## Nodulin homeobox (NDX), Arabidopsis thaliana [F4JI44]

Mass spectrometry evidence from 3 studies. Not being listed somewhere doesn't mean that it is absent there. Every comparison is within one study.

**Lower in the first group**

• light-grown vs dark-grown [Arabidopsis thaliana cell suspension cultures]: quantified only in dark (n=4)
• nitrogen starvation vs control with nitrogen, in atg7 knockout [Arabidopsis thaliana plants]: 1.8-fold (n=4)
• nitrogen starvation vs control with nitrogen, in atg8 nine-gene mutant [Arabidopsis thaliana plants]: 2.8-fold (n=4)

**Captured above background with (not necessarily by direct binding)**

• CHR4 pull-down vs YFP alone [GFP-trap pull-downs from nuclei of Arabidopsis thaliana shoot tissue]: quantified only in CHR4 bait (n=3)
• AP1 pull-down vs YFP alone [GFP-trap pull-downs from nuclei of Arabidopsis thaliana shoot tissue]: quantified only in AP1 bait (n=3)